PODN (Podocan) in Macaca mulatta [F6SJS8]

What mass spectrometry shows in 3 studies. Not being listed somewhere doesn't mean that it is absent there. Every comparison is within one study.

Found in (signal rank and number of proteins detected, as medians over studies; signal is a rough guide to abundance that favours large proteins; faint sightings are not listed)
  carotid artery | rank 750 of 4500 (1 study)
  facial skin | rank 720 of 3400 (1 study)
  femoral vein | rank 760 of 3300 (1 study)
  aortic arch | rank 1000 of 4800 (1 study)
  lung | rank 1500 of 6200 (1 study)
  uterus | rank 1600 of 4800 (1 study)
  skin of back | rank 1900 of 5300 (1 study)
  cecum | rank 2100 of 6500 (1 study)
  seminal plasma | rank 1100 of 1600 (1 study)
  fallopian tube | rank 2100 of 6400 (1 study)
  pituitary gland | rank 2300 of 7200 (1 study)
  kidney | rank 2200 of 5900 (1 study)
  femoral artery | rank 1900 of 3500 (1 study)
  thyroid gland | rank 2400 of 5000 (1 study)
  stomach | rank 2900 of 6600 (1 study)
  ileocecum | rank 3000 of 5300 (1 study)
  adrenal gland | rank 4900 of 7100 (1 study)

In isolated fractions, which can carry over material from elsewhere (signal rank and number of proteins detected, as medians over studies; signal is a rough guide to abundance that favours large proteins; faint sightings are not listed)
  amniotic fluid, depleted of abundant proteins | rank 300 of 1300 (1 study)

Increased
  albumin-depleted amniotic fluid from pregnant rhesus macaques | gestation day 110 vs day 85 | 2.6x (n=7)
  albumin-depleted amniotic fluid from pregnant rhesus macaques | gestation day 135 vs day 85 | 4.6x (n=7)
  ovary of female rhesus macaques | elderly (23-27 years) vs juvenile (3 years) | 5.5x (n=4)
  ovary of female rhesus macaques | elderly (23-27 years) vs young adult (7-8 years) | 3.4x (n=4)